SYNPO2 Synaptopodin 2, Felis catus

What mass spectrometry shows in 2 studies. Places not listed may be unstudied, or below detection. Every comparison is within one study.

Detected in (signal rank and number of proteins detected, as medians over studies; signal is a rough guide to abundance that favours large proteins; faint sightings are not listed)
- connective tissue [rank 23 of 1800 (1 study)]
- skeletal muscle [rank 160 of 2100 (1 study)]
- renal medulla [rank 900 of 2400 (1 study)]